Title: atpF (ATP synthase subunit b), Roseburia intestinalis

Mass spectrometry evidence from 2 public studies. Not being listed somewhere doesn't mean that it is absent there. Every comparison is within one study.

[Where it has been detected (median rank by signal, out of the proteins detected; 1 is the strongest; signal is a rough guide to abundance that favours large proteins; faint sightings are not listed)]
- cultured cells — #370 of 1600 (2 studies, 26 to 710)

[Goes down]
- Roseburia intestinalis cultures grown anaerobically in mGAM medium | duloxetine vs DMSO control | 1.4-fold (n=3)
- Roseburia intestinalis cultures grown anaerobically in mGAM medium | duloxetine plus isosteviol vs DMSO control | 1.7-fold (n=3)